SPESP1 (Sperm equatorial segment protein 1) in Homo sapiens

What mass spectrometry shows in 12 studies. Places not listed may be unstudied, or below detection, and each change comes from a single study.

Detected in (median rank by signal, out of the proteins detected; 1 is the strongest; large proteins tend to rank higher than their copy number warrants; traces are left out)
sperm  #140 of 2600 (9 studies, middle half 67 to 210)
semen  #380 of 1300 (2 studies, 330 to 420)
testis  #2700 of 5700 (1 study)

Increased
osteogenic induction for 14 days vs growth medium (day 0), mock control cells, in human ASC/TERT1 adipose-derived mesenchymal stem cells carrying an empty vector: 2× (n=3)